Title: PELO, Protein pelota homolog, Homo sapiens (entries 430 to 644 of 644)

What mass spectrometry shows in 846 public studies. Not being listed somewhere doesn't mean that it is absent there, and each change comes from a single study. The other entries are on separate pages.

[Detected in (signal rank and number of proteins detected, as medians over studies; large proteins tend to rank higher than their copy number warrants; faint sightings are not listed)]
- HCCLM3 cells; #3300 of 5800 (1 study)
- leukemic stem/progenitor cells; #3800 of 7800 (1 study)
- OKF6/TERT1 cells; #2800 of 4100 (1 study)
- heart; #2800 of 4200 (1 study)
- KM12L4a cells; #3200 of 5600 (1 study)
- AsPC-1 cells; #3100 of 5300 (2 studies, 2600 to 3700)
- blood neutrophils; #2900 of 4500 (3 studies, 1800 to 3100)
- iPSC-derived microglia; #3500 of 6700 (2 studies, 3200 to 3900)
- kidney; #3400 of 6400 (1 study)
- neutrophils; #3000 of 5000 (1 study)
- A549 cells (Homo sapiens with Severe acute respiratory syndrome coronavirus 2); #2900 of 4500 (3 studies, 1700 to 3400)
- HUVEC-CS cells; #3300 of 5900 (1 study)
- THP-1 macrophages (Homo sapiens with Vaccinia virus); #3700 of 7200 (1 study)
- H4 cells; #3100 of 5100 (1 study)
- aortic smooth muscle cells; #3200 of 5300 (1 study)
- HEK293T cells (Homo sapiens with Severe acute respiratory syndrome coronavirus 2); #3200 of 5200 (1 study)
- kidney organoids; #2900 of 4200 (1 study)
- lentoid bodies; #4100 of 8700 (1 study)
- HEL cells; #3300 of 5500 (1 study)
- Caco-2 cells (Homo sapiens with Severe acute respiratory syndrome coronavirus 2); #3200 of 5200 (3 studies, 3000 to 3400)
- bladder cancer cell lines; #3100 of 4900 (1 study)
- SW1463 cells; #4100 of 8600 (1 study)
- iPSC-derived dopaminergic neurons; #4200 of 8800 (1 study)
- OCI-Ly1 cells; #4000 of 7900 (1 study)
- intestinal organoid monolayers (Homo sapiens with microbial community); #3600 of 6300 (1 study)
- HFFF2 cells (Homo sapiens with Human betaherpesvirus 5); #3700 of 6800 (1 study)
- peripheral blood AML blasts; #3300 of 5500 (1 study)
- HFFF2 cells; #3700 of 6700 (1 study)
- left atrium; #3300 of 5300 (1 study)
- Huh7 xenograft tumor (Homo sapiens with Mus musculus); #3000 of 4400 (1 study)
- Mast97 cells; #4200 of 8700 (1 study)
- 2-cell embryo; #3500 of 6100 (1 study)
- medulloblastoma; #4000 of 7700 (2 studies, 3300 to 4600)
- KGN cells; #3100 of 4600 (2 studies, 2800 to 3300)
- Capan-2 cells; #3200 of 4900 (1 study)
- tumor; #3600 of 6200 (1 study)
- iPSC-derived midbrain dopaminergic neurons; #3700 of 6800 (2 studies, 3300 to 4200)
- BT40 cells; #3100 of 4600 (1 study)
- skin organoid epidermis; #3800 of 7100 (1 study)
- EBC-1 cells; #3800 of 7100 (1 study)
- A549-hACE2 cells (Homo sapiens with Severe acute respiratory syndrome coronavirus 2); #3700 of 6700 (1 study)
- myotubes; #3200 of 4800 (1 study)
- A549-hACE2 cells; #3700 of 6700 (1 study)
- colorectal cancer organoids; #3600 of 6300 (2 studies, 3600 to 3700)
- NT2-D1 cells; #3200 of 4800 (1 study)
- hippocampal graft (Homo sapiens with Mus musculus); #4000 of 7600 (1 study)
- SCaBER cells; #3400 of 5400 (1 study)
- peripheral blood leukemia cells; #3500 of 5600 (3 studies, 3300 to 3700)
- jejunal enteroids; #3800 of 6700 (1 study)
- dermal lymphatic endothelial cells; #3200 of 4600 (1 study)
- brain microvascular endothelial cells; #3200 of 4900 (3 studies, 2800 to 3500)
- Calu-3 cells; #4000 of 7400 (2 studies, 3900 to 4100)
- hepatocytes; #3400 of 5200 (2 studies, 3300 to 3500)
- ovarian tumor; #4200 of 8100 (2 studies, 3700 to 4800)
- proximal tubular epithelial cells; #3800 of 6400 (1 study)
- HLE-B3 cells; #3200 of 4600 (1 study)
- SK-N-SH cells (Homo sapiens with Severe acute respiratory syndrome coronavirus 2); #3200 of 4600 (1 study)
- iPSC-derived endothelial cells; #3900 of 6700 (1 study)
- cultured breast cell line; #4000 of 6900 (1 study)
- brain organoids (Homo sapiens with Oropouche virus); #3500 of 5200 (1 study)
- synovial membrane; #4000 of 7000 (1 study)
- memory T cells; #3600 of 5500 (1 study)
- skin tumor; #3900 of 6500 (1 study)
- pelvis; #3600 of 5400 (1 study)
- kidney tubules; #3400 of 5000 (1 study)
- KCNR cells; #4600 of 8700 (1 study)
- SW1990 cells; #4100 of 7000 (1 study)
- astrocytes (Homo sapiens with Severe acute respiratory syndrome coronavirus 2); #3700 of 5600 (1 study)
- K029A cells; #3900 of 6300 (1 study)
- Panc 10.05 cells; #3700 of 5500 (1 study)
- liver metastasis; #4200 of 7000 (1 study)
- breast tumor; #4100 of 6700 (1 study)
- naive T cells; #3700 of 5400 (1 study)
- interventricular septum; #3700 of 5400 (1 study)
- N/TERT-1 keratinocytes; #4200 of 6900 (1 study)
- astrocytes (Homo sapiens with Human immunodeficiency virus 1 with Severe acute respiratory syndrome coronavirus 2); #3800 of 5600 (1 study)
- cerebral cortex; #3800 of 5500 (1 study)
- pancreatic stroma; #3700 of 5300 (1 study)
- intestinal epithelial cell monolayers; #3800 of 5500 (1 study)
- renal proximal tubular epithelial cells; #4500 of 7500 (1 study)
- urothelial cells (Homo sapiens with BK polyomavirus); #4500 of 7500 (1 study)
- iPSC-derived retinal pigment epithelium; #4500 of 7600 (1 study)
- urothelial cells; #4500 of 7500 (1 study)
- DKFZ-BT66 cells; #4000 of 5700 (1 study)
- SU.86.86 cells; #4700 of 7900 (1 study)
- colorectal tumor; #5300 of 10000 (1 study)
- renal proximal tubular epithelial cells (Homo sapiens with BK polyomavirus); #4700 of 7500 (1 study)
- KYSE-270 cells; #5000 of 8300 (1 study)
- JJN-3 cells; #5000 of 8400 (1 study)
- NCI-H929 cells; #5100 of 8500 (1 study)
- thoracic aorta; #4600 of 6800 (1 study)
- RC-K8 cells; #4900 of 7800 (1 study)
- COR-L24 cells; #5100 of 8500 (1 study)
- fibroblasts (Homo sapiens with Human betaherpesvirus 5); #4800 of 6900 (1 study)
- mammary xenograft tumor (Homo sapiens with Mus musculus); #5600 of 8100 (1 study)
- iPSC-derived macrophages; #6100 of 9100 (1 study)

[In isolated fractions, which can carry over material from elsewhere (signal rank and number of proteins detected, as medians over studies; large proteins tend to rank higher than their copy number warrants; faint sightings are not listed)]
- Huh7 cells, cytoplasm; #640 of 5700 (1 study)
- IMR-90 cells, insoluble fraction; #760 of 7300 (1 study)
- K562 cells, NP-40-soluble fraction; #860 of 5400 (1 study)
- neuroblastoma xenograft, plasma membrane; #900 of 4400 (1 study)
- Huh7 cells, nucleus; #920 of 4200 (1 study)
- HEK293 cells, polysome fractions 9-10; #770 of 2900 (1 study)
- BEAS-2B cells, nucleus; #1000 of 3600 (1 study)
- angular gyrus, sarkosyl-insoluble fraction; #1500 of 7500 (1 study)
- LAPC-4 cells, extracellular vesicles; #1500 of 5600 (1 study)
- fibroblasts, organelles; #1900 of 6700 (1 study)
- fibroblasts, organelles (Homo sapiens with Murine respirovirus); #1900 of 6700 (1 study)
- engineered vascular tissue, ECM-enriched extract (guanidine); #2200 of 7800 (1 study)

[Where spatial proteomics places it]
- dense cytosol; MRC-5 cells, fibroblasts
- cytosol; SGBS adipocytes, SGBS preadipocytes

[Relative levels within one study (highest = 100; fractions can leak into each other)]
- U-937 cells 100, PLB-985 cells 94, HL-60 cells 92, PL-21 cells 79, down to NB4 cells 40
- SK-MEL-3 cells 100, G-361 cells 92, RPMI-7951 cells 65, SK-MEL-1 cells 53, down to SH-4 cells 44
- TT cells 100, COR-L24 cells 41, SU.86.86 cells 41, KYSE-270 cells 37
- HuH-1 cells 100, Huh7 cells 94, HLE cells 87, SNU-182 cells 84, down to Hep3B cells 32
- HPAC cells 100, PANC-1 cells 76, MIA PaCa-2 cells 62, AsPC-1 cells 48, down to SW1990 cells 36
- HuH-1 cells 100, Huh7 cells 94, HLE cells 86, SNU-182 cells 83, down to Hep3B cells 31
- SK-OV-3 cells 100, JHOC-5 cells 94, IGROV1 cells 70, NIH:OVCAR-3 cells 68, down to ES-2 cells 40

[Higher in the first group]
- NS1 G184R vs NS1 G184 virus (F103/M106 background) [human A549 cells]: 1.7-fold (n=6)
- NS1 G184R vs NS1 G184 virus (dsRNA-binding mutant, F103/M106 background) [human A549 cells]: 1.6-fold (n=6)
- EBV infection (2 days) vs uninfected [primary B cells isolated from human peripheral blood and cultured]: 1.4-fold (n=3)
- EBV infection (4 days) vs uninfected [primary B cells isolated from human peripheral blood and cultured]: 1.7-fold (n=3)
- EBV infection (7 days) vs uninfected [primary B cells isolated from human peripheral blood and cultured]: 1.8-fold (n=3)
- EBV infection (14 days) vs uninfected [primary B cells isolated from human peripheral blood and cultured]: 1.9-fold (n=3)
- EBV infection (28 days) vs uninfected [primary B cells isolated from human peripheral blood and cultured]: 2-fold (n=3)
- 100 µM paraquat (24 h) vs untreated [primary human brain microvascular endothelial cells expanded in culture]: 2.4-fold (n=3)
- 20 µM E2 vs untreated [human BT474 breast cancer cells]: 1.6-fold (n=4)
- BT-549 triple-negative breast cancer cells vs non-tumorigenic MCF-10A cells [human BT-549 breast cancer cells vs human MCF-10A breast epithelial cells]: 3-fold (n=9)
- SARS-CoV-2 infection (24 h) vs mock [human Calu-3 cells]: 1.7-fold (n=3)
- covalent PIN1 inhibitor CL41 vs DMSO [cultured human cells]: 1.3-fold (n=2)
- auranofin vs untreated control [human HCT116 colorectal carcinoma cells]: 1.6-fold (n=3)
- heat shock vs control [crude chromatin fraction of human HEK293 cells]: 2.7-fold (n=3)
- heat shock followed by recovery vs control [crude chromatin fraction of human HEK293 cells]: 2.1-fold (n=3)
- Httex1 72Q-GFP vs GFP alone [urea-soluble insoluble fraction of human HEK293 cells transfected with huntingtin exon 1 constructs]: 2-fold (n=3)
- MG132 vs DMSO in complete medium [human HEK293T cells]: 1.5-fold (n=4)
- MG132 vs DMSO in cysteine-free medium [human HEK293T cells]: 1.6-fold (n=4)
- 14 days on 2D polystyrene vs day 0 [CD34-positive hematopoietic stem cells from mobilized peripheral blood of healthy donors, expanded in vitro]: 2.2-fold (n=4)
- 14 days on 3D PDMS scaffolds vs day 0 [CD34-positive hematopoietic stem cells from mobilized peripheral blood of healthy donors, expanded in vitro]: 2.2-fold (n=4)
- 25 µM mitragynine (24 h) vs DMSO vehicle [human HT-29 colorectal adenocarcinoma cells]: 1.5-fold (n=5)
- 50 µM mitragynine (24 h) vs DMSO vehicle [human HT-29 colorectal adenocarcinoma cells]: 1.6-fold (n=5)
- MERS-CoV infection (24 h) vs mock [human Huh7 hepatoma cells]: 1.3-fold (n=3)
- hepatocellular carcinoma tumor vs adjacent non-tumor tissue [liver tissue from patients with hepatocellular carcinoma]: 1.6-fold (n=124)
- severe alcohol-related hepatitis vs alcohol-related cirrhosis [RIPA-insoluble protein fraction of human liver tissue]: 2.4-fold (n=11)
- FGF2 (24 h) vs control [human MCF-7 breast cancer cells]: 3.3-fold (n=3)
- FGF4 (24 h) vs control [human MCF-7 breast cancer cells]: 3.3-fold (n=3)
- MDA-MB-231 triple-negative breast cancer cells vs non-tumorigenic MCF-10A cells [human MDA-MB-231 breast cancer cells vs human MCF-10A breast epithelial cells]: 2.4-fold (n=9)
- CPYPP (10 µM, 24 h) vs untreated [human MDA-MB-435 cells]: 1.6-fold (n=2)
- IGF1 supplementation vs none, day 5 of differentiation [primary human myotubes differentiated in culture from skeletal muscle myoblasts in serum-free medium]: 1.6-fold (n=4)
- 3 nM carfilzomib (16 h) vs DMSO [human OPM2 multiple myeloma cells]: 1.4-fold (n=3)
- ZNF217 knockout vs wild type [human RC-K8 lymphoma cell clones]: 1.4-fold (n=4)
- day 8 vs day 0 of neuronal induction, 3D culture [human ReNcell neural stem cells differentiated into neurons]: 1.5-fold (n=2)
- day 18 vs day 0 of neuronal induction, 3D culture [human ReNcell neural stem cells differentiated into neurons]: 1.5-fold (n=2)
- 48 h after enzymatic dissociation vs undissociated monolayer [human induced pluripotent stem cell-derived retinal pigment epithelium monolayers]: 1.3-fold (n=3)
- palbociclib alone (enlarged) vs palbociclib plus Torin1 for 6 days [human RPE1 cells arrested in G1 with palbociclib]: 1.3-fold (n=3)
- 10-fold excess cysteine vs complete medium (24 h) [human SKBR3 cells]: 1.6-fold (n=3)
- VZV infection (48 h) vs uninfected [human SK-N-BE2 neuroblastoma cells]: 1.7-fold (n=12)
- periprosthetic joint infection vs non-infectious arthroplasty failure [sonicate fluid from arthroplasty components removed at revision surgery from people]: 2.7-fold (n=24)
- OPE mixture 1:20,000 vs vehicle [human THP-1 macrophages]: 4.1-fold (n=3)

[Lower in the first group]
- vemurafenib (24 h) vs untreated [human A375 melanoma cells]: 1.5-fold (n=3)
- PR8 virus with NS1 F103/M106 infection vs mock [human A549 cells]: 1.6-fold (n=6)
- hESC-macrophage engraftment vs no macrophages, day 14 [engineered cardiac microtissues from human embryonic stem cell-derived cardiomyocytes and fibroblasts]: 1.9-fold (n=9)
- day 43 vs day 0 of differentiation [human cerebral organoids derived from stem cells]: 1.3-fold (n=4)
- day 120 vs day 0 of differentiation [human cerebral organoids derived from stem cells]: 1.4-fold (n=4)
- 120 days of differentiation vs undifferentiated stem cells [human neocortex-derived neuroepithelial stem cell cultures]: 1.5-fold (n=2)
- embryoid body differentiation vs undifferentiated stem cells [embryoid bodies differentiated from human HS980 embryonic stem cells vs human HS980 embryonic stem cells]: 1.3-fold (n=3)
- neoplastic parenchyma vs histologically healthy acinar parenchyma [microdissected parenchymal regions of pancreas from pancreatic ductal adenocarcinoma patients]: 2.6-fold (n=9)
- invasive carcinoma vs FOXJ1-negative epithelium [laser-microdissected epithelial cells from human fallopian tube lesions and high-grade serous carcinoma]: 1.6-fold (n=6)
- MARCHF6 knockout vs non-targeting control [human HEK293T cells]: 1.3-fold (n=3)
- narciclasine (24 h) vs DMSO [human HMC3 microglial cells]: 1.5-fold (n=3)
- day 7 vs day 0 of differentiation [human imBMEP-A immortalized bone marrow erythroid progenitor cells]: 2.1-fold (n=8)
- day 6 vs day 0 of neuronal differentiation [H9 human embryonic stem cells differentiating into induced neurons by NGN2 induction]: 1.3-fold (n=2)
- day 8 vs day 0 of neuronal differentiation [H9 human embryonic stem cells differentiating into induced neurons by NGN2 induction]: 1.3-fold (n=2)
- day 12 vs day 0 of neuronal differentiation [H9 human embryonic stem cells differentiating into induced neurons by NGN2 induction]: 1.4-fold (n=2)
- day 5 vs day 3 of doxycycline-induced NGN3 differentiation [human NGN3-inducible iPSC-derived neurons (NGN3m line) differentiated in culture]: 1.5-fold (n=3)
- day 7 of differentiation vs day 0 iPSCs [human Ff-I01 iPSCs differentiated into hepatocyte-like cells in 2D culture]: 1.6-fold (n=3)
- day 9 of differentiation vs day 0 iPSCs [human Ff-I01 iPSCs differentiated into hepatocyte-like cells in 2D culture]: 1.7-fold (n=3)
- day 11 of differentiation vs day 0 iPSCs [human Ff-I01 iPSCs differentiated into hepatocyte-like cells in 2D culture]: 2-fold (n=3)
- day 13 of differentiation vs day 0 iPSCs [human Ff-I01 iPSCs differentiated into hepatocyte-like cells in 2D culture]: 2.3-fold (n=3); this study has 2 more such comparisons
- apical-out suspension culture vs Matrigel culture, both in differentiation medium for 6 days [human jejunal enteroids derived from adult stem cells]: 2.1-fold (n=4)
- ATP6V1E1 knockdown vs non-targeting control [lysosomes isolated by Lyso-IP from human K562 CRISPRi cells (total lysosomal extract)]: 1.5-fold (n=3)
- EZH2 inhibitor vs DMSO [human OCI-Ly18 diffuse large B cell lymphoma cells]: 1.5-fold (n=4)
- 5 uM brequinar (24 h) vs DMSO [human PaTu-8902 pancreatic cancer cells]: 1.4-fold (n=3)
- 500 nM brequinar (7 days) vs DMSO [human PaTu-8902 pancreatic cancer cells]: 1.6-fold (n=3)
- 5 uM brequinar (7 days) vs DMSO [human PaTu-8902 pancreatic cancer cells]: 2.1-fold (n=3)
- differentiated vs undifferentiated, wild type [human SH-SY5Y neuroblastoma cells]: 1.9-fold (n=3)
- PMA-differentiated M0 macrophages vs undifferentiated THP-1 monocytes [PMA-differentiated human THP-1 macrophages vs human THP-1 cells]: 1.6-fold (n=3)

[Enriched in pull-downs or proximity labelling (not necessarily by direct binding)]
- FLAG-RSK3 pull-down vs empty FLAG vector pull-down [anti-FLAG pull-downs from human 293GP cells]: quantified only in FLAG-RSK3 (n=3)
- GST-Spike tail (1237-1273) pull-down vs GST alone [glutathione-Sepharose pull-downs from human 293T cell lysate]: 5.6-fold (n=3)
- StcE E447D pull-down vs unenriched lysate [StcE E447D mucin pull-downs from human Capan-2 pancreatic cancer cell lysate vs human Capan-2 pancreatic cancer cell lysate]: 12-fold (n=3)
- BirA*-GR pull-down vs BirA* alone, both vehicle-treated [BioID streptavidin pull-downs of BirA*-GR from human Flp-In T-REx 293 cells vs streptavidin pull-downs of BirA* control from human Flp-In T-REx 293 cells]: quantified only in GR vehicle (n=2)
- RPAP3 BioID vs EGFP BioID, starvation [streptavidin pull-downs of BioID-labelled proteins from human Flp-In T-REx 293 cells]: 2-fold (n=3)
- wild-type Sec61b pull-down vs control pull-down [Sec61b pull-downs from human HEK293 cells]: 11-fold (n=2)
- wild-type Sec61b pull-down with ER stress-inducing drug vs control pull-down [Sec61b pull-downs from human HEK293 cells]: 13-fold (n=2)
- GFP-METTL9 pull-down vs GFP alone [GFP-Trap pull-downs from human HEK-293 T-REx Flp-In cells]: 6.3-fold (n=3)
- wild-type iRhom2-3xHA pull-down vs GFP control [anti-HA immunoprecipitates from human HEK293 cells stably expressing GFP or HA-tagged mouse iRhom2]: 2.7-fold (n=3)
- wild-type GCase pull-down vs empty vector control [anti-FLAG pull-downs from human Flp-In T-REx HEK293 cells inducibly expressing V5-FLAG-tagged GCase or empty vector]: 6.8-fold (n=2)
- E326K GCase pull-down vs empty vector control [anti-FLAG pull-downs from human Flp-In T-REx HEK293 cells inducibly expressing V5-FLAG-tagged GCase or empty vector]: 6.2-fold (n=2)
- L444P GCase pull-down vs empty vector control [anti-FLAG pull-downs from human Flp-In T-REx HEK293 cells inducibly expressing V5-FLAG-tagged GCase or empty vector]: 6.9-fold (n=2)
- FLAG-POLR3B wild type pull-down vs empty FLAG vector, both with riluzole [anti-FLAG pull-downs from human HEK293 cells transfected with FLAG-tagged constructs]: quantified only in WT riluzole (n=3)
- FAME immunoprecipitation vs negative control immunoprecipitation [immunoprecipitates from human HEK293 cells expressing mouse FAME]: 3.8-fold (n=6)
- TwinStrep-AMPK alpha1 pull-down vs vector control pull-down [Strep affinity pull-downs from human HEK293T cells]: 4.7-fold (n=3)
- FLAG-SCRIB pull-down vs control pull-down [anti-FLAG pull-downs from human HEK293T cells]: 18-fold (n=9)
- NLRP1-FLAG pull-down vs GFP-FLAG pull-down [anti-FLAG pull-downs from human HEK293T cells expressing NLRP1-FLAG vs anti-FLAG pull-downs from human HEK293T cells expressing GFP-FLAG]: 2.5-fold
- HA-NS1 (F103/M106, G184) pull-down vs untransfected control [anti-HA pull-downs from human HEK293T cells]: quantified only in NS1 FM/G (n=4)
- NUDT5-3xFlag pull-down vs untagged control pull-down [anti-FLAG pull-downs from human HEK293T cells]: 2.3-fold (n=3, technical repeats)
- STAT1-TurboID vs TurboID-GFP, no IFN-α2 [streptavidin pull-downs of biotinylated proteins from human MRC-5/hTERT lung fibroblasts expressing TurboID fusions]: 13-fold (n=3)
- HA-NPHP4 S862N pull-down vs HA-GFP alone [anti-HA pull-downs from human SK-N-BE2 neuroblastoma cells expressing HA-tagged proteins]: 2-fold (n=4)
- G3BP1-APEX vs NES-APEX pull-down, both with DMSO and arsenate stress [streptavidin pull-downs of APEX-biotinylated proteins from tetracycline-induced human U2OS cells under sodium arsenate stress]: 2.1-fold (n=3)
- MX2-TurboID fusion vs TurboID released from MX2 (T2A control), both infected with HSV-1 [streptavidin pull-downs of biotinylated proteins from human U87-MG cells expressing doxycycline-induced MX2 constructs with TurboID]: 2.3-fold (n=4)

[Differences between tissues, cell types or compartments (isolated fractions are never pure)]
- membrane/organelle fraction vs cytosol, resting cells [Homo sapiens CD4+ T cells]: 1.7-fold lower (n=3)
- nuclear fraction vs cytoplasmic fraction [Homo sapiens HEK293F cells]: 2.3-fold lower (n=4)
- microsomes vs cell lysate [human HEK293T cells expressing cleavable epitope-tagged REEP5]: 1.4-fold lower (n=3)
- hepatic stellate cells vs hepatocytes [Homo sapiens]: 2.1-fold higher (n=3)
- HT-29 cells vs iPSCs [Homo sapiens]: 1.4-fold higher (n=3)
- MoVes vs small EVs [extracellular vesicles from human MDA-MB-231 breast cancer cells]: 1.6-fold lower (n=3)
- type II vs type I fibers, before training [Homo sapiens skeletal muscle]: 1.6-fold higher (n=12)